== JEQ12_003383 (Clathrin heavy chain) in Ovis aries ==

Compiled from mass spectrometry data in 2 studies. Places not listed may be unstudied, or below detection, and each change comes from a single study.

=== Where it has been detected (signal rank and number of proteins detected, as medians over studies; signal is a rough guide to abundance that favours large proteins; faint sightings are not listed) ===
- liver [#240 of 4800 (1 study)]

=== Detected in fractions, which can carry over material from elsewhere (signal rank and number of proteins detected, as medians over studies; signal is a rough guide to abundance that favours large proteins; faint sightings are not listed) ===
- amniotic epithelial cells, culture medium [#270 of 2400 (1 study)]
- amniotic epithelial cells, microvesicle-depleted culture medium [#450 of 2100 (1 study)]